Medicago truncatula root nodules versus uninoculated roots (1 to 244 of 6349)

Nodules from Medicago truncatula A17 plants inoculated with wild-type Sinorhizobium meliloti 2011 were compared with whole roots of plants that were never inoculated. The comparison combines a change of organ with the presence of the bacterial symbiont. Rhizobial proteins are therefore expected only on the nodule side.

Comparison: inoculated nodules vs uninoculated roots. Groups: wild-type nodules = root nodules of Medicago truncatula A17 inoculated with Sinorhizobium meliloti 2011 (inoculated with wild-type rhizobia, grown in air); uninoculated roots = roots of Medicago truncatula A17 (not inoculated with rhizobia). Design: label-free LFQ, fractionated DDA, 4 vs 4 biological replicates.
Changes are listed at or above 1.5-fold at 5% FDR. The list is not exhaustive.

Of 12658 proteins compared, 3709 were higher and 2640 lower in “wild-type nodules” than in “uninoculated roots”.

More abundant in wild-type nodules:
Gene or accession	Protein	Organism	Factor	Consistent replicates
omp	Putative outer membrane transmembrane protein	Sinorhizobium meliloti	11000×	4/4
eno	putative enolase	Sinorhizobium meliloti	9300×	4/4
rplS	putative 50S ribosomal protein L19	Sinorhizobium meliloti	9000×	4/4
ID:35973105	hypothetical protein	Sinorhizobium meliloti	8000×	4/4
fusA1	putative elongation factor G	Sinorhizobium meliloti	7900×	4/4
sucA	putative 2-oxoglutarate dehydrogenase E1 component protein	Sinorhizobium meliloti	6900×	4/4
metG	putative methionyl-tRNA synthetase	Sinorhizobium meliloti	6400×	4/4
purL	putative phosphoribosylformyl glycinamidine synthetase II	Sinorhizobium meliloti	6300×	4/4
ID:35965785	hypothetical protein	Sinorhizobium meliloti	6200×	4/4
rho	putative transcription termination factor Rho protein	Sinorhizobium meliloti	5400×	4/4
sufC	Putative ATP-dependent transporter	Sinorhizobium meliloti	5400×	4/4
fixA	FixA electron transfer flavoprotein beta chain	Sinorhizobium meliloti	5200×	4/4
typA	Putative membrane GTPase	Sinorhizobium meliloti	5100×	4/4
lpdA2	putative dihydrolipoamide dehydrogenase (E3 component of 2-oxoglutarate dehydrogenase complex) transmembrane protein	Sinorhizobium meliloti	5000×	4/4
aroF	putative phospho-2-dehydro-3-deoxyheptonate aldolase	Sinorhizobium meliloti	4300×	4/4
argB	putative acetylglutamate kinase (NAG kinase)	Sinorhizobium meliloti	4000×	4/4
sufD	UPF0051 family protein	Sinorhizobium meliloti	4000×	4/4
11435931	Sulfate/bicarbonate/oxalate exchanger and transporter sat-1	Medicago truncatula	4000×	4/4
ID:35973394	Putative aldehyde dehydrogenase transmembrane protein	Sinorhizobium meliloti	3900×	4/4
glyS	putative glycyl-tRNA synthetase beta chain	Sinorhizobium meliloti	3900×	4/4
ID:35968178	Putative ATP-binding ABC transporter	Sinorhizobium meliloti	3800×	4/4
rne	putative ribonuclease E	Sinorhizobium meliloti	3800×	4/4
rpsB	putative 30S ribosomal protein S2	Sinorhizobium meliloti	3600×	4/4
rplE	putative 50S ribosomal protein L5	Sinorhizobium meliloti	3600×	4/4
25491105	Peroxidase	Medicago truncatula	3600×	4/4
lipA	putative lipoic acid synthetase	Sinorhizobium meliloti	3500×	4/4
ID:35967690	Putative ABC transporter ATP-binding transmembrane transmembrane protein	Sinorhizobium meliloti	3400×	4/4
pdhC	Dihydrolipoyllysine-residue acetyltransferase component of pyruvate dehydrogenase complex	Sinorhizobium meliloti	3400×	4/4
rpsH	putative 30S ribosomal protein S8	Sinorhizobium meliloti	3400×	4/4
pdhA	Pyruvate dehydrogenase E1 component alpha subunit	Sinorhizobium meliloti	3400×	4/4
tig	putative trigger factor	Sinorhizobium meliloti	3300×	4/4
rplJ	putative 50S ribosomal protein L10 (L8)	Sinorhizobium meliloti	3300×	4/4
ID:35969234	hypothetical protein	Sinorhizobium meliloti	3100×	4/4
argS	putative arginyl-tRNA synthetase (arginine--tRNA ligase)	Sinorhizobium meliloti	2800×	4/4
guaB	putative inosine-5-monophosphate dehydrogenase	Sinorhizobium meliloti	2800×	4/4
11410639	Early nodulin ENOD18	Medicago truncatula	2800×	4/4
glyA1	putative serine hydroxymethyltransferase	Sinorhizobium meliloti	2700×	4/4
pdhB	Pyruvate dehydrogenase E1 component beta subunit	Sinorhizobium meliloti	2700×	4/4
dme	NAD-malic enzyme oxidoreductase	Sinorhizobium meliloti	2700×	4/4
lpdA1	putative dihydrolipoamide dehydrogenase (E3 component of pyruvate dehydrogenase complex) protein	Sinorhizobium meliloti	2700×	4/4
rpoB	putative DNA-directed RNA polymerase beta chain	Sinorhizobium meliloti	2600×	4/4
ID:35969038	putative transmembrane protein	Sinorhizobium meliloti	2600×	4/4
rplA	putative 50S ribosomal protein L1	Sinorhizobium meliloti	2500×	4/4
ID:35967630	Hypothetical protein	Sinorhizobium meliloti	2400×	4/4
infB	putative translation initiation factor IF-2 protein	Sinorhizobium meliloti	2300×	4/4
thrS	putative threonyl-tRNA synthetase	Sinorhizobium meliloti	2300×	4/4
atpF	putative ATP synthase B chain transmembrane protein	Sinorhizobium meliloti	2300×	4/4
G7L5N3	O-acyltransferase WSD1-like protein	Medicago truncatula	2300×	4/4
lon	putative ATP-dependent protease LA protein	Sinorhizobium meliloti	2300×	4/4
nifK	NifK nitrogenase molybdenum-iron protein beta chain	Sinorhizobium meliloti	2300×	4/4
leuA1	2-isopropylmalate synthase	Sinorhizobium meliloti	2300×	4/4
tyrS	putative tyrosyl-tRNA synthetase	Sinorhizobium meliloti	2300×	4/4
sodB	putative superoxide dismutase FE protein	Sinorhizobium meliloti	2200×	4/4
trpE	Anthranilate synthase	Sinorhizobium meliloti	2200×	4/4
ID:35919127	hypothetical protein	Sinorhizobium meliloti	2100×	4/4
secA	putative preprotein translocase SecA subunit	Sinorhizobium meliloti	2100×	4/4
acnA	putative aconitate hydratase	Sinorhizobium meliloti	2100×	4/4
argG	putative argininosuccinate synthase	Sinorhizobium meliloti	2000×	4/4
pyrG	putative CTP synthase	Sinorhizobium meliloti	2000×	4/4
gabD1	putative succinate-semialdehyde dehydrogenase	Sinorhizobium meliloti	2000×	4/4
gyrB	putative DNA gyrase subunit B	Sinorhizobium meliloti	2000×	4/4

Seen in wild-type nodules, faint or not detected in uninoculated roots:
Id	Description	Organism	Replicates detected
Q2HVW7	Embryo-specific 3	Medicago truncatula	4/4
rpsP	putative 30S ribosomal protein S16	Sinorhizobium meliloti	4/4
MTR_6g007160	CASP-like protein	Medicago truncatula	4/4
atpH	Putative ATP synthase delta chain	Sinorhizobium meliloti	4/4
fbcB	putative cytochrome B transmembrane protein	Sinorhizobium meliloti	4/4
11444177	Early nodulin-16	Medicago truncatula	4/4
A0A072VN78	Embryo-specific protein	Medicago truncatula	4/4
11424375	Nodule-specific Glycine Rich Peptide	Medicago truncatula	4/4
MTR_3g055480	Calmodulin-like protein 6b	Medicago truncatula	4/4
ID:35966221	hypothetical protein	Sinorhizobium meliloti	4/4
fdxN	FdxN ferredoxin	Sinorhizobium meliloti	4/4
ID:35966844	Hypothetical protein signal peptide	Sinorhizobium meliloti	4/4
rplX	putative 50S ribosomal protein L24	Sinorhizobium meliloti	4/4
rpsI	putative 30S ribosomal protein S9	Sinorhizobium meliloti	4/4
MTR_0337s0030	Nodule Cysteine-Rich (NCR) secreted peptide	Medicago truncatula	4/4
ID:35968084	hypothetical protein	Sinorhizobium meliloti	4/4
G7ITG5	Pathogenesis-like protein	Medicago truncatula	4/4
ID:35967275	putative YajC protein	Sinorhizobium meliloti	4/4
trxA	putative thioredoxin protein	Sinorhizobium meliloti	4/4
ID:35967948	putative transmembrane protein	Sinorhizobium meliloti	4/4
25502038	Carboxy-terminal region remorin	Medicago truncatula	4/4
purQ	putative phosphoribosylformyl glycinamidine synthase I	Sinorhizobium meliloti	4/4
leuD	putative 3-isopropylmalate dehydratase small subunit	Sinorhizobium meliloti	4/4
ID:35966471	hypothetical protein	Sinorhizobium meliloti	4/4
atpC	putative ATP synthase epsilon chain	Sinorhizobium meliloti	4/4
fdxB	FdxB ferredoxin III	Sinorhizobium meliloti	4/4
acpXL	Acyl carrier protein,involved in the transfer of long hydroxylated fatty acids to lipid A	Sinorhizobium meliloti	4/4
fixN2	FixN2 cytochrome c oxidase subunit I	Sinorhizobium meliloti	4/4
rpsR	Putative 30S ribosomal protein S18	Sinorhizobium meliloti	4/4
MTR_7g029760	Nodule Cysteine-Rich (NCR) secreted peptide	Medicago truncatula	4/4
accB	putative biotin carboxyl carrier protein of acetyl-CoA carboxylase (bccp)	Sinorhizobium meliloti	4/4
pal	Peptidoglycan-associated lipoprotein	Sinorhizobium meliloti	4/4
25491540	Copper transporter	Medicago truncatula	4/4
11406067	Nodule-specific Glycine Rich Peptide	Medicago truncatula	4/4
ID:35967569	hypothetical protein	Sinorhizobium meliloti	4/4
ID:35967667	hypothetical protein	Sinorhizobium meliloti	4/4
ID:35967606	putative transmembrane protein	Sinorhizobium meliloti	4/4
secY	Preprotein translocase subunit SecY	Sinorhizobium meliloti	4/4
cycF	putative Cytochrome c556	Sinorhizobium meliloti	4/4
engA	Putative GTP-binding protein	Sinorhizobium meliloti	4/4
aapP	putative general L-amino acid transport ATP-binding ABC transporter	Sinorhizobium meliloti	4/4
rpsN	putative 30S ribosomal protein S14	Sinorhizobium meliloti	4/4
ctaC	Putative cytochrome C oxidase subunit II	Sinorhizobium meliloti	4/4
11415364	Eukaryotic-type carbonic anhydrase	Medicago truncatula	4/4
ppk	Putative polyphosphate kinase	Sinorhizobium meliloti	4/4
25492721	Lipid transfer protein	Medicago truncatula	4/4
G7L1U2	MtN26	Medicago truncatula	4/4
rpsK	putative 30S ribosomal protein S11	Sinorhizobium meliloti	4/4
ID:35967576	hypothetical protein	Sinorhizobium meliloti	4/4
ID:35965694	putative NADH-ubiquinone oxidoreductase	Sinorhizobium meliloti	4/4
ropB1	putative outer membrane protein	Sinorhizobium meliloti	4/4
MTR_6g463200	Nodule Cysteine-Rich (NCR) secreted peptide	Medicago truncatula	4/4
nusB	Putative N utilization substance protein B	Sinorhizobium meliloti	4/4
ID:35966385	putative transmembrane protein	Sinorhizobium meliloti	4/4
ID:35968685	Hypothetical protein	Sinorhizobium meliloti	4/4
def1	putative peptide deformylase	Sinorhizobium meliloti	4/4
ID:35973354	Hypothetical protein	Sinorhizobium meliloti	4/4
rbfA	putative ribosome-binding factor A,rRNA processing protein	Sinorhizobium meliloti	4/4
tatA	Sec-independent protein translocase protein TatA	Sinorhizobium meliloti	4/4
MTR_3g084820	Nodule Cysteine-Rich (NCR) secreted peptide	Medicago truncatula	4/4
trpD	putative anthranilate phosphoribosyltransferase	Sinorhizobium meliloti	4/4

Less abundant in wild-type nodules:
Id	Protein name	Factor	Consistent replicates
11440049	Chalcone and stilbene synthase family protein	860×	2/2
25484389	Cyclopropane-fatty-acyl-phospholipid synthase	170×	4/4
11445312	Phototropin-2 protein	110×	4/4
11415340	Putative theobromine synthase	110×	3/3
G7ILY5	1-O-acylglucose:anthocyanin acyltransferase	81×	4/4
11437530	Glyceraldehyde-3-phosphate dehydrogenase	54×	4/4
11438895	Glycoside hydrolase family 1 protein	54×	2/2
G7JW95	Ferredoxin--NADP reductase, chloroplastic	53×	4/4
11419252	SOUL heme-binding family protein	52×	2/2
A0A072VFK5	LysM receptor kinase K1B	49×	4/4
B7FIN8	Cinnamyl alcohol dehydrogenase-like protein	42×	4/4
11440459	Drug resistance transporter-like ABC domain protein	42×	3/3
HCAR	7-hydroxymethyl chlorophyll a reductase	38×	4/4
25501656	Oxygen-evolving enhancer protein 1	36×	4/4
MTR_7g069180	Disease resistance protein (TIR-NBS-LRR class), putative	34×	2/2
G7IBK4	Peroxidase	34×	4/4
25485386	Glycosyltransferase	31×	4/4
G7IYY4	Receptor-like serine/threonine-protein kinase	29×	4/4
11420076	Ribulose bisphosphate carboxylase small chain	28×	3/3
A0A072VPJ2	Malate dehydrogenase	27×	2/2
11438662	Photosystem I reaction center subunit II	26×	3/3
psbB	Photosystem II CP47 reaction center protein	25×	4/4
25487405	Root cap/late embryogenesis-like protein	25×	3/3
11418861	Peroxidase	24×	3/3
I3SZG9	Chlorophyll a-b binding protein, chloroplastic	24×	3/3
11417697	NADPH:quinone oxidoreductase-like protein	24×	4/4
11408538	Caffeic acid O-methyltransferase	22×	3/3
G7KXZ0	Glycoside hydrolase family 1 protein	22×	4/4
11436499	Cysteine-rich RLK (Receptor-like kinase) protein	22×	2/2
11445454	Glucan endo-1,3-beta-glucosidase	22×	4/4
11426316	Lactosylceramide 4-alpha-galactosyltransferase-like protein	21×	3/3
11422473	Chlorophyll a-b binding protein, chloroplastic	21×	4/4
11419442	Pectinesterase	20×	4/4
11412983	Putative 2-methylene-furan-3-one reductase	20×	4/4
25495910	Chlorophyll a-b binding protein, chloroplastic	20×	2/2
G7LHE4	LRR receptor-like kinase	20×	3/3
G7KIB0	Putative NADP-retinol dehydrogenase	19×	3/3
A0A072VU01	Putative stress up-regulated Nod 19	18×	4/4
11416716	Orcinol O-methyltransferase	18×	4/4
G7KJE7	Sesquiterpene synthase	17×	4/4
11434875	Chlorophyll a-b binding protein, chloroplastic	17×	3/3
psbA	Photosystem II protein D1	17×	4/4
MTR_3g035600	Photosystem I P700 chlorophyll A apoprotein A2	16×	4/4
MTR_7g065640	Glutathione S-transferase, amino-terminal domain protein	16×	3/3
11433785	Clathrin assembly protein	16×	2/2
25489902	Glutathione S-transferase, amino-terminal domain protein	16×	4/4
A0A072TRI7	Carbonic anhydrase	16×	3/3
25490998	HXXXD-type acyl-transferase family protein	15×	2/2
11406748	Short-chain dehydrogenase-reductase	15×	4/4
MTR_4g112530	Extracellular calcium sensing receptor	15×	2/2
G7L8G8	Embryonic abundant-like protein	15×	4/4
11430026	Short-chain dehydrogenase/reductase	15×	2/2
MTR_2g062660	Myosin family XI heavy chain	14×	4/4
11426600	Peroxidase	14×	2/2
11439678	3-oxo-delta(4,5)-steroid 5-beta-reductase-like protein	14×	4/4
11421441	Receptor-like serine/threonine-protein kinase	14×	3/3
A0A072U9H4	Chlorophyll a-b binding protein, chloroplastic	14×	4/4
11420317	Glycoside hydrolase family 5 protein	14×	2/2
11430715	Isoflavone-7-O-methyltransferase	14×	4/4
11406771	Cellulose synthase	13×	4/4
25494380	All-trans-retinol 13,14-reductase	13×	2/2

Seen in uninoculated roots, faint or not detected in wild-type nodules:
Id	Protein name	Replicates detected
MTR_1g033100	Pollen protein Ole E I-like protein	4/4
11440760	Receptor-like kinase	4/4
11440673	Lipid transfer protein	4/4
25485203	Cytochrome P450 family protein	4/4
11437146	Cytochrome P450 family monooxygenase	4/4
A0A072UU01	Chlorophyll a-b binding protein, chloroplastic	4/4
25483215	Beta-1,3-N-acetylglucosaminyltransferase family protein	4/4
25484169	Photosystem I reaction center subunit IV A	4/4
ANS	Anthocyanidin synthase	4/4
25487109	Disease resistance protein (CC-NBS-LRR class) family protein	4/4
25502484	Putative SOUL heme-binding protein	4/4
A0A072W0F5	Early light-induced-like protein	4/4
25489109	Cytochrome b561 and DOMON domain-containing protein	4/4
G7I777	GASA/GAST/Snakin	4/4
25491842	Plant invertase/pectin methylesterase inhibitor	4/4
I3S6I3	Oxygen-evolving complex/thylakoid lumenal 25.6 kDa protein	4/4
11441455	12-oxophytodienoate reductase-like protein	4/4
25487662	Glycoside hydrolase family 5 protein	4/4
G7L246	Membrane-anchored ubiquitin-fold protein	4/4
25499609	Pectinesterase	4/4
11416084	2-S globulin	4/4
MTR_7g089260	Pentatricopeptide (PPR) repeat protein	4/4
25498517	Transmembrane protein, putative	4/4
25500890	Uncharacterized protein	4/4
MTR_5g007770	Chalcone synthase family protein	4/4
25484200	Photosystem II reaction center Psb28 protein	4/4
25500581	Chlorophyll a-b binding protein, chloroplastic	4/4
11413598	Root cap/late embryogenesis-like protein	4/4
11416751	Putative PDZ domain, tetratricopeptide-like helical domain-containing protein	4/4
11426844	Plastocyanin	4/4
MTR_7g055743	Quinone-oxidoreductase-like protein	4/4
25496303	Peroxidase	4/4
11406756	LRR receptor-like kinase	4/4
psaC	Photosystem I iron-sulfur center	4/4
25493634	PGR5-like protein 1A	4/4
MTR_5g022380	MFS transporter	4/4
G7J862	Putative Rhodanese-like domain-containing protein	4/4
25482213	CDSP32 protein (Drought-induced stress protein of 32 kDa)	4/4
MTR_1g038650	Putative transcription factor TCP family	4/4
G7JJX2	NAD(P)-binding rossmann-fold protein	4/4
11423197	Plant/F21F14-40 protein	4/4
11418459	NAD-dependent epimerase/dehydratase family protein	4/4
25489194	Late embryogenesis abundant hydroxyproline-rich glycoprotein	4/4
11442454	Peptide/nitrate transporter	4/4
25499317	Phenylalanine ammonia-lyase	4/4
11427094	Plant invertase/pectin methylesterase inhibitor	4/4
11414132	Cinnamyl-alcohol dehydrogenase-like protein	4/4
MTR_4g058860	Nucleotide/sugar transporter family protein	4/4
11417401	Putative photosystem II	4/4
25489345	Putative pentapeptide	4/4
MTR_5g055680	Flavonol synthase/flavanone 3-hydroxylase	4/4
A0A072TXF3	Ribulose bisphosphate carboxylase small chain	4/4
11442362	Putative nitrite reductase	4/4
11428397	High chlorophyll fluorescence phenotype 173 protein	4/4
25491136	Putative pentapeptide	4/4
MTR_3g056320	LRR and NB-ARC domain disease resistance protein	4/4
11429129	Putative transcription factor TGA like domain-containing protein	4/4
G7L3Y0	Four ACT domain ACT domain protein which protein	4/4
25500920	GDSL-like lipase/acylhydrolase	4/4
11418122	Putative photosystem II	4/4
A0A072UNY6	Stress up-regulated Nod 19 protein	4/4

The largest ratios belong to Sinorhizobium proteins such as ribosomal proteins, enolase and the electron-transfer flavoprotein FixA; these come from bacteria that are not present in uninoculated roots, not from induction. Host nodule markers such as early nodulin-16 and a nodule-specific glycine-rich peptide were detected only in nodules. Photosynthetic proteins (Rubisco small subunit, photosystem II CP47, chlorophyll a-b binding proteins) are higher in the root samples, which suggests light-exposed, greened root tissue rather than an effect of nodulation.